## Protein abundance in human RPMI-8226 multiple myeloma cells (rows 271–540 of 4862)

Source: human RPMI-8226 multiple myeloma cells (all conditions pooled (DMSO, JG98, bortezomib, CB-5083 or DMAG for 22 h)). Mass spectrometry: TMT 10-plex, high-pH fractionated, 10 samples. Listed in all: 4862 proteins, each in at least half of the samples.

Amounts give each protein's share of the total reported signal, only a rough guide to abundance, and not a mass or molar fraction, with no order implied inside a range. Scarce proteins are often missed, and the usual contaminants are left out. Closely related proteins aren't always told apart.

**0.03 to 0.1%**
- ACADVL, Very long-chain specific acyl-CoA dehydrogenase, mitochondrial
- ACIN1, Apoptotic chromatin condensation inducer in the nucleus
- ACTL8, Actin-like protein 8
- ACTR3, Actin-related protein 3
- AFG3L2, Mitochondrial inner membrane m-AAA protease component AFG3L2
- AIFM1, Apoptosis-inducing factor 1, mitochondrial
- AKR1A1, Aldo-keto reductase family 1 member A1
- ALDH9A1, 4-trimethylaminobutyraldehyde dehydrogenase
- ALDOC, Fructose-bisphosphate aldolase C
- ANP32A, Acidic leucine-rich nuclear phosphoprotein 32 family member A
- ARCN1, Coatomer subunit delta
- ARHGDIA, Rho GDP-dissociation inhibitor 1
- ARHGDIB, Rho GDP-dissociation inhibitor 2
- ASNS, Asparagine synthetase [glutamine-hydrolyzing]
- ATAD3A, ATPase family AAA domain-containing protein 3A
- ATP13A1, Endoplasmic reticulum transmembrane helix translocase
- ATP5PO, ATP synthase peripheral stalk subunit OSCP, mitochondrial
- ATXN2L, Ataxin-2-like protein
- BAZ1B, Tyrosine-protein kinase BAZ1B
- CAD, Multifunctional protein CAD
- CALU, Calumenin
- CAND1, Cullin-associated NEDD8-dissociated protein 1
- CAPZA1, F-actin-capping protein subunit alpha-1
- CAPZB, F-actin-capping protein subunit beta
- CBX3, Chromobox protein homolog 3
- CCDC47, PAT complex subunit CCDC47
- CDC37, Hsp90 co-chaperone Cdc37
- CKAP5, Cytoskeleton-associated protein 5
- CLIC1, Chloride intracellular channel protein 1
- COPB2, Coatomer subunit beta'
- COX4I1, Cytochrome c oxidase subunit 4 isoform 1, mitochondrial
- CSDE1, Cold shock domain-containing protein E1
- CSE1L, Exportin-2
- CSK, Tyrosine-protein kinase CSK
- CTPS1, CTP synthase 1
- DBI, Acyl-CoA-binding protein
- DDB1, DNA damage-binding protein 1
- DDX18, ATP-dependent RNA helicase DDX18
- DDX23, Probable ATP-dependent RNA helicase DDX23
- DDX39A, ATP-dependent RNA helicase DDX39A
- DDX46, Probable ATP-dependent RNA helicase DDX46
- DHX15, ATP-dependent RNA helicase DHX15
- DLD, Dihydrolipoyl dehydrogenase, mitochondrial
- DNAJB1, DnaJ homolog subfamily B member 1
- DNAJB11, DnaJ homolog subfamily B member 11
- DNAJC7, DnaJ homolog subfamily C member 7
- DNMT1, DNA (cytosine-5)-methyltransferase 1
- DPYSL2, Dihydropyrimidinase-related protein 2
- DSP, Desmoplakin
- EIF1AX, Eukaryotic translation initiation factor 1A, X-chromosomal
- EIF2A, Eukaryotic translation initiation factor 2A
- EIF2AK2, Interferon-induced, double-stranded RNA-activated protein kinase
- EIF2S1, Eukaryotic translation initiation factor 2 subunit 1
- EIF2S2, Eukaryotic translation initiation factor 2 subunit 2
- EIF2S3/EIF2S3B, Eukaryotic translation initiation factor 2 subunit 3
- EIF3C/EIF3CL, Eukaryotic translation initiation factor 3 subunit C
- EIF3D, Eukaryotic translation initiation factor 3 subunit D
- EIF4B, Eukaryotic translation initiation factor 4B
- EIF5B, Eukaryotic translation initiation factor 5B
- ERH, Enhancer of rudimentary homolog
- ESYT1, Extended synaptotagmin-1
- ETFB, Electron transfer flavoprotein subunit beta
- EZR, Ezrin
- FBL, rRNA 2'-O-methyltransferase fibrillarin
- FEN1, Flap endonuclease 1
- FKBP4, Peptidyl-prolyl cis-trans isomerase FKBP4
- FKBP5, Peptidyl-prolyl cis-trans isomerase FKBP5
- FXR1, RNA-binding protein FXR1
- G3BP1, Ras GTPase-activating protein-binding protein 1
- G6PD, Glucose-6-phosphate 1-dehydrogenase
- GFM1, Elongation factor G, mitochondrial
- GLG1, Golgi apparatus protein 1
- GLUD1/GLUD2, Glutamate dehydrogenase 1, mitochondrial
- GOLGB1, Golgin subfamily B member 1
- GSPT1, Eukaryotic peptide chain release factor GTP-binding subunit ERF3A
- GTF2I, General transcription factor II-I
- H2AC18/H2AC14/H2AC12/…, Histone H2A type 2-A
- H2AX, Histone H2AX
- H3-3A, Histone H3.3
- HADH, Hydroxyacyl-coenzyme A dehydrogenase, mitochondrial
- HADHB, Trifunctional enzyme subunit beta, mitochondrial
- HARS1, Histidine--tRNA ligase, cytoplasmic
- HCFC1, Host cell factor 1
- HMGB1/HMGB1P1, High mobility group protein B1
- HNRNPA0, Heterogeneous nuclear ribonucleoprotein A0
- HNRNPAB, Heterogeneous nuclear ribonucleoprotein A/B
- HNRNPDL, Heterogeneous nuclear ribonucleoprotein D-like
- HNRNPF, Heterogeneous nuclear ribonucleoprotein F
- HNRNPUL1, Heterogeneous nuclear ribonucleoprotein U-like protein 1
- HP1BP3, Heterochromatin protein 1-binding protein 3
- HSD17B10, 3-hydroxyacyl-CoA dehydrogenase type-2
- HSPA6, Heat shock 70 kDa protein 6
- HUWE1, E3 ubiquitin-protein ligase HUWE1
- IARS1, Isoleucine--tRNA ligase, cytoplasmic
- IARS2, Isoleucine--tRNA ligase, mitochondrial
- IDH1, Isocitrate dehydrogenase [NADP] cytoplasmic
- IDH2, Isocitrate dehydrogenase [NADP], mitochondrial
- IFIT3, Interferon-induced protein with tetratricopeptide repeats 3
- IGF2BP3, Insulin-like growth factor 2 mRNA-binding protein 3
- IMMT, MICOS complex subunit MIC60
- KHDRBS1, KH domain-containing, RNA-binding, signal transduction-associated protein 1
- KPNB1, Importin subunit beta-1
- LMNB2, Lamin-B2
- LRRC59, Leucine-rich repeat-containing protein 59
- LRRFIP1, Leucine-rich repeat flightless-interacting protein 1
- LSP1, Lymphocyte-specific protein 1
- LUC7L2, Putative RNA-binding protein Luc7-like 2
- MACF1, Microtubule-actin cross-linking factor 1, isoforms 1/2/3/4/5
- MACROH2A1, Core histone macro-H2A.1
- MAPRE1, Microtubule-associated protein RP/EB family member 1
- MARS1, Methionine--tRNA ligase, cytoplasmic
- MAT2A, S-adenosylmethionine synthase isoform type-2
- MKI67, Proliferation marker protein Ki-67
- MSH2, DNA mismatch repair protein Msh2
- MTA2, Metastasis-associated protein MTA2
- MTDH, Protein LYRIC
- MVP, Major vault protein
- MX2, Interferon-induced GTP-binding protein Mx2
- MYL6, Myosin light polypeptide 6
- MYO5A, Unconventional myosin-Va
- MZB1, Marginal zone B- and B1-cell-specific protein
- NAA15, N-alpha-acetyltransferase 15, NatA auxiliary subunit
- NANS, N-acetylneuraminate-9-phosphate synthase
- NDUFAF2, NADH dehydrogenase [ubiquinone] 1 alpha subcomplex assembly factor 2
- NOLC1, Nucleolar and coiled-body phosphoprotein 1
- NOMO2, BOS complex subunit NOMO2
- NPEPPS, Puromycin-sensitive aminopeptidase
- NSF, Vesicle-fusing ATPase
- NSFL1C, NSFL1 cofactor p47
- NUCB1, Nucleobindin-1
- NUP153, Nuclear pore complex protein Nup153
- NUP210, Nuclear pore membrane glycoprotein 210
- NUP93, Nuclear pore complex protein Nup93
- OLA1, Obg-like ATPase 1
- OPA1, Dynamin-like GTPase OPA1, mitochondrial
- PAGE1, P antigen family member 1
- PAICS, Bifunctional phosphoribosylaminoimidazole carboxylase/phosphoribosylaminoimidazole succinocarboxamide synthetase
- PAK2, Serine/threonine-protein kinase PAK 2
- PARK7, Parkinson disease protein 7
- PCK2, Phosphoenolpyruvate carboxykinase [GTP], mitochondrial
- PCNA, Proliferating cell nuclear antigen
- PDCD11, Protein RRP5 homolog
- PDHB, Pyruvate dehydrogenase E1 component subunit beta, mitochondrial
- PFKP, ATP-dependent 6-phosphofructokinase, platelet type
- PHB1, Prohibitin 1
- PHB2, Prohibitin-2
- PML, Protein PML
- PMM2, Phosphomannomutase 2
- PPM1G, Protein phosphatase 1G
- PPP2R1A, Serine/threonine-protein phosphatase 2A 65 kDa regulatory subunit A alpha isoform
- PRDX4, Peroxiredoxin-4
- PRDX5, Peroxiredoxin-5, mitochondrial
- PRDX6, Peroxiredoxin-6
- PRPF40A, Pre-mRNA-processing factor 40 homolog A
- PRPF6, Pre-mRNA-processing factor 6
- PSAP, Prosaposin
- PSAT1, Phosphoserine aminotransferase
- PSMA1, Proteasome subunit alpha type-1
- PSMA6, Proteasome subunit alpha type-6
- PSMA7, Proteasome subunit alpha type-7
- PSMC2, 26S proteasome regulatory subunit 7
- PSMC6, 26S proteasome regulatory subunit 10B
- PSMD11, 26S proteasome non-ATPase regulatory subunit 11
- PSMD2, 26S proteasome non-ATPase regulatory subunit 2
- PSMD3, 26S proteasome non-ATPase regulatory subunit 3
- PSMD6, 26S proteasome non-ATPase regulatory subunit 6
- PSME2, Proteasome activator complex subunit 2
- PTBP1, Polypyrimidine tract-binding protein 1
- PTGES3, Prostaglandin E synthase 3
- PTMA, Prothymosin alpha
- PUF60, Poly(U)-binding-splicing factor PUF60
- PVALB, Parvalbumin alpha
- QARS1, Glutamine--tRNA ligase
- RAB1A, Ras-related protein Rab-1A
- RAD23B, UV excision repair protein RAD23 homolog B
- RALY, RNA-binding protein Raly
- RANGAP1, Ran GTPase-activating protein 1
- RAP1B/RAP1BL, Ras-related protein Rap-1b
- RBBP7, Histone-binding protein RBBP7
- RBM14, RNA-binding protein 14
- RBM28, RNA-binding protein 28
- RBMX, RNA-binding motif protein, X chromosome
- RCC2, Protein RCC2
- RNH1, Ribonuclease inhibitor
- RPA1, Replication protein A 70 kDa DNA-binding subunit
- RPL10A, Large ribosomal subunit protein uL1
- RPL11, Large ribosomal subunit protein uL5
- RPL12, Large ribosomal subunit protein uL11
- RPL13, Large ribosomal subunit protein eL13
- RPL13A, Large ribosomal subunit protein uL13
- RPL17, Large ribosomal subunit protein uL22
- RPL21, Large ribosomal subunit protein eL21
- RPL23A, Large ribosomal subunit protein uL23
- RPL24, Large ribosomal subunit protein eL24
- RPL28, Large ribosomal subunit protein eL28
- RPL30, Large ribosomal subunit protein eL30
- RPL6, Large ribosomal subunit protein eL6
- RPL8, Large ribosomal subunit protein uL2
- RPL9, Large ribosomal subunit protein uL6
- RPLP0/RPLP0P6, Large ribosomal subunit protein uL10
- RPLP2, Large ribosomal subunit protein P2
- RPS10, Small ribosomal subunit protein eS10
- RPS18, Small ribosomal subunit protein uS13
- RPS19, Small ribosomal subunit protein eS19
- RPS5, Small ribosomal subunit protein uS7
- RPS7, Small ribosomal subunit protein eS7
- RPS8, Small ribosomal subunit protein eS8
- RPS9, Small ribosomal subunit protein uS4
- RPSA, Small ribosomal subunit protein uS2
- RRP12, RRP12-like protein
- RUVBL1, RuvB-like 1
- RUVBL2, RuvB-like 2
- S100A4, Protein S100-A4
- SAFB, Scaffold attachment factor B1
- SAMHD1, Deoxynucleoside triphosphate triphosphohydrolase SAMHD1
- SART1, U4/U6.U5 tri-snRNP-associated protein 1
- SART3, Spliceosome associated factor 3, U4/U6 recycling protein
- SBDS, Ribosome maturation protein SBDS
- SCP2, Sterol carrier protein 2
- SDHA, Succinate dehydrogenase [ubiquinone] flavoprotein subunit, mitochondrial
- SF3A1, Splicing factor 3A subunit 1
- SF3B3, Splicing factor 3B subunit 3
- SLC25A5, ADP/ATP translocase 2
- SLC3A2, Amino acid transporter heavy chain SLC3A2
- SMARCC2, SWI/SNF complex subunit SMARCC2
- SMCHD1, Structural maintenance of chromosomes flexible hinge domain-containing protein 1
- SNRPD2, Small nuclear ribonucleoprotein Sm D2
- SOD1, Superoxide dismutase [Cu-Zn]
- SRP54, Signal recognition particle subunit SRP54
- SRP68, Signal recognition particle subunit SRP68
- SRP72, Signal recognition particle subunit SRP72
- SRPRB, Signal recognition particle receptor subunit beta
- SRRM2, Serine/arginine repetitive matrix protein 2
- SRRT, Serrate RNA effector molecule homolog
- SRSF3, Serine/arginine-rich splicing factor 3
- SRSF6, Serine/arginine-rich splicing factor 6
- SSBP1, Single-stranded DNA-binding protein, mitochondrial
- SSRP1, FACT complex subunit SSRP1
- ST13/ST13P5, Hsc70-interacting protein
- STMN1, Stathmin
- TARS1, Threonine--tRNA ligase 1, cytoplasmic
- TCERG1, Transcription elongation regulator 1
- TCOF1, Treacle protein
- TES, Testin
- TKFC, Triokinase/FMN cyclase
- TMOD3, Tropomodulin-3
- TNPO1, Transportin-1
- TPM3, Tropomyosin alpha-3 chain
- TPT1, Translationally-controlled tumor protein
- TRIM25, E3 ubiquitin/ISG15 ligase TRIM25
- TTC1, Tetratricopeptide repeat protein 1
- TUBB, Tubulin beta chain
- TXLNA, Alpha-taxilin
- TXN, Thioredoxin
- TXNL1, Thioredoxin-like protein 1
- U2AF1, Splicing factor U2AF 35 kDa subunit
- UBAP2L, Ubiquitin-associated protein 2-like
- UBTF, Nucleolar transcription factor 1
- UCHL5, Ubiquitin carboxyl-terminal hydrolase isozyme L5
- UGGT1, UDP-glucose:glycoprotein glucosyltransferase 1
- UQCRC1, Cytochrome b-c1 complex subunit 1, mitochondrial
- USO1, General vesicular transport factor p115
- USP5, Ubiquitin carboxyl-terminal hydrolase 5
- USP7, Ubiquitin carboxyl-terminal hydrolase 7
- VDAC2, Non-selective voltage-gated ion channel VDAC2
- WARS1, Tryptophan--tRNA ligase, cytoplasmic
- XPO1, Exportin-1
- YBX1, Y-box-binding protein 1
- YWHAG, 14-3-3 protein gamma
- YWHAQ, 14-3-3 protein theta